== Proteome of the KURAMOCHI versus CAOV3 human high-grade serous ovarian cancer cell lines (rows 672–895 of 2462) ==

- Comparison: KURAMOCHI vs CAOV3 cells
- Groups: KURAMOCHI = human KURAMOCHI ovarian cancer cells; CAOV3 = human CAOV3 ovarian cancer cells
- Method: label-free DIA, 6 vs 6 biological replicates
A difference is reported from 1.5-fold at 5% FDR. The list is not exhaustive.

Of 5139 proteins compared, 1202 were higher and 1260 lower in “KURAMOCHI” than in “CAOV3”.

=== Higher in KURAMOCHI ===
Gene	Description	Fold change	q
SAMD4B	Protein Smaug homolog 2	3.4-fold	0.001
VPS36	Vacuolar protein-sorting-associated protein 36	3.4-fold	1e-05
AKR7A2	Aflatoxin B1 aldehyde reductase member 2	3.4-fold	6e-11
DNAJB2	DnaJ homolog subfamily B member 2	3.4-fold	2e-05
OPTN	Optineurin	3.4-fold	8e-07
OXCT1	Succinyl-CoA:3-ketoacid coenzyme A transferase 1, mitochondrial	3.3-fold	6e-09
AFDN	Afadin	3.3-fold	1e-08
NXN	Nucleoredoxin	3.3-fold	7e-10
ABR	Active breakpoint cluster region-related protein	3.3-fold	5e-05
SAMD9	Sterile alpha motif domain-containing protein 9	3.3-fold	4e-05
ANKFY1	Rabankyrin-5	3.3-fold	6e-09
NMNAT1	Nicotinamide/nicotinic acid mononucleotide adenylyltransferase 1	3.3-fold	0.0003
ANXA5	Annexin A5	3.3-fold	2e-12
ASAP1	Arf-GAP with SH3 domain, ANK repeat and PH domain-containing protein 1	3.3-fold	0.0004
ARHGAP18	Rho GTPase-activating protein 18	3.3-fold	0.0003
MYEF2	Myelin expression factor 2	3.3-fold	2e-08
STON2	Stonin-2	3.3-fold	8e-05
P4HA2	Prolyl 4-hydroxylase subunit alpha-2	3.3-fold	7e-08
SMPDL3B	Acid sphingomyelinase-like phosphodiesterase 3b	3.3-fold	2e-07
ZYX	Zyxin	3.3-fold	3e-13
ASDURF	ASNSD1 upstream open reading frame protein	3.3-fold	0.0001
GOLIM4	Golgi integral membrane protein 4	3.3-fold	3e-07
EYA3	Protein phosphatase EYA3	3.2-fold	0.0006
TWNK	Twinkle mtDNA helicase	3.2-fold	0.05
MGMT	Methylated-DNA--protein-cysteine methyltransferase	3.2-fold	9e-07
UBE2G1	Ubiquitin-conjugating enzyme E2 G1	3.2-fold	5e-06
DNAJC6	Auxilin	3.2-fold	0.005
MTPN	Myotrophin	3.2-fold	4e-07
COQ8B	Atypical kinase COQ8B, mitochondrial	3.2-fold	9e-07
DDX39B	Spliceosome RNA helicase DDX39B	3.2-fold	2e-08
DNAJB4	DnaJ homolog subfamily B member 4	3.2-fold	2e-06
ACTA1	Actin, alpha skeletal muscle	3.2-fold	2e-06
PIP4K2A	Phosphatidylinositol 5-phosphate 4-kinase type-2 alpha	3.2-fold	2e-07
ADA	Adenosine deaminase	3.2-fold	6e-07
GALNT1	Polypeptide N-acetylgalactosaminyltransferase 1	3.2-fold	0.005
SLC25A13	Electrogenic aspartate/glutamate antiporter SLC25A13, mitochondrial	3.2-fold	2e-12
DSN1	Kinetochore-associated protein DSN1 homolog	3.1-fold	0.004
QKI	KH domain-containing RNA-binding protein QKI	3.1-fold	5e-09
SNCA	Alpha-synuclein	3.1-fold	2e-08
RAP1GAP	Rap1 GTPase-activating protein 1	3.1-fold	0.0001
SAMHD1	Deoxynucleoside triphosphate triphosphohydrolase SAMHD1	3.1-fold	5e-09
EPN2	Epsin-2	3.1-fold	2e-05
DMAC1	Distal membrane-arm assembly complex protein 1	3.1-fold	2e-07
FNBP1L	Formin-binding protein 1-like	3.1-fold	4e-08
ARHGEF12	Rho guanine nucleotide exchange factor 12	3.1-fold	0.03
CEP41	Centrosomal protein of 41 kDa	3.1-fold	2e-05
GGA2	ADP-ribosylation factor-binding protein GGA2	3.1-fold	6e-07
SUB1	Activated RNA polymerase II transcriptional coactivator p15	3.1-fold	1e-05
AASDHPPT	L-aminoadipate-semialdehyde dehydrogenase-phosphopantetheinyl transferase	3-fold	7e-09
NUMBL	Numb-like protein	3-fold	2e-06
NUTF2	Nuclear transport factor 2	3-fold	4e-07
SNTB1	Beta-1-syntrophin	3-fold	1e-06
MYH11	Myosin-11	3-fold	6e-06
COG6	Conserved oligomeric Golgi complex subunit 6	3-fold	7e-05
PUS7	Pseudouridylate synthase 7 homolog	3-fold	1e-07
LIG1	DNA ligase 1	3-fold	3e-09
PPP5C	Serine/threonine-protein phosphatase 5	3-fold	3e-11
EIF4G3	Eukaryotic translation initiation factor 4 gamma 3	3-fold	5e-08
FBLIM1	Filamin-binding LIM protein 1	3-fold	3e-07
PKP4	Plakophilin-4	3-fold	0.0001
EHD2	EH domain-containing protein 2	3-fold	0.002
VAMP3	Vesicle-associated membrane protein 3	3-fold	4e-07
PTK7	Inactive tyrosine-protein kinase 7	3-fold	1e-11
HACL1	2-hydroxyacyl-CoA lyase 1	3-fold	0.0002
IARS2	Isoleucine--tRNA ligase, mitochondrial	3-fold	1e-11
COX7A2L	Cytochrome c oxidase subunit 7A2-like, mitochondrial	3-fold	3e-05
PPFIBP1	Liprin-beta-1	3-fold	2e-10
CLGN	Calmegin	3-fold	0.0002
ANK1	Ankyrin-1	3-fold	0.002
DHRS1	Dehydrogenase/reductase SDR family member 1	3-fold	4e-07
SDF4	45 kDa calcium-binding protein	3-fold	0.0001
PARD3	Partitioning defective 3 homolog	3-fold	2e-05
GSS	Glutathione synthetase	3-fold	6e-10
NUDT16	U8 snoRNA-decapping enzyme	2.9-fold	0.0002
YWHAE	14-3-3 protein epsilon	2.9-fold	2e-06
DPP7	Dipeptidyl peptidase 2	2.9-fold	7e-08
WWTR1	WW domain-containing transcription regulator protein 1	2.9-fold	0.02
WDR91	WD repeat-containing protein 91	2.9-fold	3e-06
KIAA1217	Sickle tail protein homolog	2.9-fold	2e-08
TAGLN2	Transgelin-2	2.9-fold	5e-08
QPRT	Nicotinate-nucleotide pyrophosphorylase [carboxylating]	2.9-fold	6e-07
CKAP4	Cytoskeleton-associated protein 4	2.9-fold	8e-11
PARP12	Protein mono-ADP-ribosyltransferase PARP12	2.9-fold	8e-05
ACADVL	Very long-chain specific acyl-CoA dehydrogenase, mitochondrial	2.9-fold	2e-12
MTFR1L	Mitochondrial fission regulator 1-like	2.9-fold	0.005
UBE2H	Ubiquitin-conjugating enzyme E2 H	2.9-fold	1e-09
BLMH	Bleomycin hydrolase	2.9-fold	6e-09
STAU1	Double-stranded RNA-binding protein Staufen homolog 1	2.9-fold	3e-09
SIRT5	NAD-dependent protein deacylase sirtuin-5, mitochondrial	2.9-fold	3e-06
CEP170	Centrosomal protein of 170 kDa	2.9-fold	1e-07
CDK6	Cyclin-dependent kinase 6	2.9-fold	1e-06
FKBP5	Peptidyl-prolyl cis-trans isomerase FKBP5	2.9-fold	7e-06
PHACTR4	Phosphatase and actin regulator 4	2.8-fold	3e-05
PHLDB1	Pleckstrin homology-like domain family B member 1	2.8-fold	0.0002
ACAT1	Acetyl-CoA acetyltransferase, mitochondrial	2.8-fold	2e-10
FSTL1	Follistatin-related protein 1	2.8-fold	2e-05
EPB41L2	Band 4.1-like protein 2	2.8-fold	7e-10
UBA7	Ubiquitin-like modifier-activating enzyme 7	2.8-fold	2e-07
FNBP1	Formin-binding protein 1	2.8-fold	0.003
POU2F1	POU domain, class 2, transcription factor 1	2.8-fold	6e-05
MAGED1	Melanoma-associated antigen D1	2.8-fold	0.002
ALG9	Alpha-1,2-mannosyltransferase ALG9	2.8-fold	0.01
POLR3C	DNA-directed RNA polymerase III subunit RPC3	2.8-fold	1e-05
RTCA	RNA 3'-terminal phosphate cyclase	2.8-fold	3e-09
FIS1	Mitochondrial fission 1 protein	2.8-fold	2e-08
IPO9	Importin-9	2.8-fold	5e-11
CFAP298	Cilia- and flagella-associated protein 298	2.8-fold	0.007
ACYP1	Acylphosphatase-1	2.8-fold	3e-06
SRGAP2	SLIT-ROBO Rho GTPase-activating protein 2	2.8-fold	1e-06
CSE1L	Exportin-2	2.8-fold	2e-10
ZHX1	Zinc fingers and homeoboxes protein 1	2.8-fold	0.0008
LIMS3/LIMS4	LIM and senescent cell antigen-like-containing domain protein 3	2.8-fold	2e-07

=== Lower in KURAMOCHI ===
Gene	Protein name	Fold change	q
NADSYN1	Glutamine-dependent NAD(+) synthetase	3.5-fold	2e-05
TBC1D15	TBC1 domain family member 15	3.5-fold	3e-12
CYB5R2	NADH-cytochrome b5 reductase 2	3.5-fold	2e-08
DDB2	DNA damage-binding protein 2	3.4-fold	0.003
CIAO2A	Cytosolic iron-sulfur assembly component 2A	3.4-fold	2e-05
NQO2	Ribosyldihydronicotinamide dehydrogenase [quinone]	3.4-fold	0.003
KLHL13	Kelch-like protein 13	3.4-fold	0.001
FHOD1	FH1/FH2 domain-containing protein 1	3.4-fold	1e-06
ANKRD27	Ankyrin repeat domain-containing protein 27	3.4-fold	0.02
KIF13B	Kinesin-like protein KIF13B	3.4-fold	3e-06
IFITM3	Interferon-induced transmembrane protein 3	3.3-fold	6e-11
PLEKHF1	Pleckstrin homology domain-containing family F member 1	3.3-fold	5e-06
WDR74	WD repeat-containing protein 74	3.3-fold	5e-08
TMEM237	Transmembrane protein 237	3.3-fold	0.005
PSMB8	Proteasome subunit beta type-8	3.3-fold	3e-07
AS3MT	Arsenite methyltransferase	3.3-fold	4e-05
TXN	Thioredoxin	3.3-fold	3e-11
HSPA6	Heat shock 70 kDa protein 6	3.3-fold	8e-12
STIM1	Stromal interaction molecule 1	3.3-fold	2e-06
PPP4R3A	Serine/threonine-protein phosphatase 4 regulatory subunit 3A	3.3-fold	9e-08
PRRC1	Protein PRRC1	3.3-fold	1e-07
VAMP7	Vesicle-associated membrane protein 7	3.3-fold	1e-05
FTSJ3	pre-rRNA 2'-O-ribose RNA methyltransferase FTSJ3	3.3-fold	1e-09
PEG10	Retrotransposon-derived protein PEG10	3.2-fold	8e-06
PSAP	Prosaposin	3.2-fold	6e-07
LPCAT1	Lysophosphatidylcholine acyltransferase 1	3.2-fold	4e-08
ERI1	3'-5' exoribonuclease 1	3.2-fold	0.001
PPIF	Peptidyl-prolyl cis-trans isomerase F, mitochondrial	3.2-fold	9e-10
ZNF830	Zinc finger protein 830	3.2-fold	0.003
RAD51AP1	RAD51-associated protein 1	3.2-fold	0.0002
CNOT11	CCR4-NOT transcription complex subunit 11	3.2-fold	0.0007
CAPG	Macrophage-capping protein	3.2-fold	1e-10
CCND1	G1/S-specific cyclin-D1	3.2-fold	0.001
CD44	CD44 antigen	3.2-fold	2e-05
APOBEC3F	DNA dC->dU-editing enzyme APOBEC-3F	3.2-fold	0.007
PPIL2	RING-type E3 ubiquitin-protein ligase PPIL2	3.2-fold	2e-07
PLEKHA1	Pleckstrin homology domain-containing family A member 1	3.2-fold	7e-06
BLVRA	Biliverdin reductase A	3.2-fold	6e-12
SLC4A1AP	Kanadaptin	3.2-fold	2e-05
TECR	Very-long-chain enoyl-CoA reductase	3.2-fold	1e-09
BCL2L13	Bcl-2-like protein 13	3.2-fold	2e-09
BCCIP	BRCA2 and CDKN1A-interacting protein	3.2-fold	5e-06
FBXL8	F-box/LRR-repeat protein 8	3.2-fold	0.003
RAB3A	Ras-related protein Rab-3A	3.1-fold	3e-05
CMTM6	CKLF-like MARVEL transmembrane domain-containing protein 6	3.1-fold	2e-05
CBR3	Carbonyl reductase [NADPH] 3	3.1-fold	5e-07
OAS3	2'-5'-oligoadenylate synthase 3	3.1-fold	1e-06
TXNL1	Thioredoxin-like protein 1	3.1-fold	2e-10
CNPY2	Protein canopy homolog 2	3.1-fold	4e-09
MKI67	Proliferation marker protein Ki-67	3.1-fold	3e-10
SCD5	Stearoyl-CoA desaturase 5	3.1-fold	0.008
SLC12A2	Solute carrier family 12 member 2	3.1-fold	6e-07
SOD2	Superoxide dismutase [Mn], mitochondrial	3.1-fold	2e-09
MSH3	DNA mismatch repair protein Msh3	3.1-fold	9e-05
GOLM2	Protein GOLM2	3.1-fold	2e-07
NR3C1	Glucocorticoid receptor	3.1-fold	7e-06
CHORDC1	Cysteine and histidine-rich domain-containing protein 1	3.1-fold	5e-10
KIF23	Kinesin-like protein KIF23	3.1-fold	2e-07
CALCOCO1	Calcium-binding and coiled-coil domain-containing protein 1	3.1-fold	0.003
ACSS3	Acyl-CoA synthetase short-chain family member 3, mitochondrial	3.1-fold	3e-06
CMBL	Carboxymethylenebutenolidase homolog	3.1-fold	7e-05
TMED1	Transmembrane emp24 domain-containing protein 1	3.1-fold	2e-05
KRR1	KRR1 small subunit processome component homolog	3-fold	7e-09
LMAN2	Vesicular integral-membrane protein VIP36	3-fold	3e-11
UBE2L3	Ubiquitin-conjugating enzyme E2 L3	3-fold	6e-11
ACOX1	Peroxisomal acyl-coenzyme A oxidase 1	3-fold	1e-10
CHMP2A	Charged multivesicular body protein 2a	3-fold	2e-05
CYBRD1	Plasma membrane ascorbate-dependent reductase CYBRD1	3-fold	8e-07
SMG8	Nonsense-mediated mRNA decay factor SMG8	3-fold	3e-07
NOSIP	Nitric oxide synthase-interacting protein	3-fold	4e-11
FN3K	Fructosamine-3-kinase	3-fold	0.0004
DDX21	Nucleolar RNA helicase 2	3-fold	6e-10
KPNA2	Importin subunit alpha-1	3-fold	2e-10
GOT1	Aspartate aminotransferase, cytoplasmic	3-fold	3e-12
MTHFS	5-formyltetrahydrofolate cyclo-ligase	3-fold	5e-07
SHCBP1	SHC SH2 domain-binding protein 1	2.9-fold	0.03
RAPGEF6	Rap guanine nucleotide exchange factor 6	2.9-fold	0.02
CD9	CD9 antigen	2.9-fold	1e-10
CYB5A	Cytochrome b5	2.9-fold	8e-08
PTPN6	Tyrosine-protein phosphatase non-receptor type 6	2.9-fold	2e-05
EEF1AKMT2	EEF1A lysine methyltransferase 2	2.9-fold	0.003
HSPA1A/HSPA1B	Heat shock 70 kDa protein 1A	2.9-fold	4e-13
CC2D1A	Coiled-coil and C2 domain-containing protein 1A	2.9-fold	7e-09
SH3BP1	SH3 domain-binding protein 1	2.9-fold	0.006
XPO7	Exportin-7	2.9-fold	5e-11
GDAP2	Ganglioside-induced differentiation-associated protein 2	2.9-fold	0.0009
MMUT	Methylmalonyl-CoA mutase, mitochondrial	2.9-fold	6e-07
PSPH	Phosphoserine phosphatase	2.9-fold	5e-09
TOM1	Target of Myb1 membrane trafficking protein	2.9-fold	5e-07
HEBP1	Heme-binding protein 1	2.9-fold	2e-10
BCR	Breakpoint cluster region protein	2.9-fold	1e-05
VMA21	Vacuolar ATPase assembly integral membrane protein VMA21	2.9-fold	7e-11
REEP5	Receptor expression-enhancing protein 5	2.9-fold	9e-07
MBOAT7	Membrane-bound acylglycerophosphatidylinositol O-acyltransferase MBOAT7	2.9-fold	6e-12
ABCF3	ATP-binding cassette sub-family F member 3	2.9-fold	3e-10
SPTLC1	Serine palmitoyltransferase 1	2.9-fold	4e-07
NKRF	NF-kappa-B-repressing factor	2.9-fold	2e-05
UPF3B	Regulator of nonsense transcripts 3B	2.9-fold	0.003
FHL1	Four and a half LIM domains protein 1	2.9-fold	4e-07
PANK2	Pantothenate kinase 2, mitochondrial	2.8-fold	0.004
CTIF	CBP80/20-dependent translation initiation factor	2.8-fold	0.001
NDUFA8	NADH dehydrogenase [ubiquinone] 1 alpha subcomplex subunit 8	2.8-fold	4e-07
PPP1R9B	Neurabin-2	2.8-fold	0.0004
NOC4L	Nucleolar complex protein 4 homolog	2.8-fold	0.002
LPCAT3	Lysophospholipid acyltransferase 5	2.8-fold	1e-08
EDC3	Enhancer of mRNA-decapping protein 3	2.8-fold	0.002
ESF1	ESF1 homolog	2.8-fold	0.02
USP14	Ubiquitin carboxyl-terminal hydrolase 14	2.8-fold	5e-10
TIMMDC1	Complex I assembly factor TIMMDC1, mitochondrial	2.8-fold	1e-05
PGRMC1	Membrane-associated progesterone receptor component 1	2.8-fold	1e-11
SNX17	Sorting nexin-17	2.8-fold	2e-07
ATP6V1G1	V-type proton ATPase subunit G 1	2.8-fold	5e-09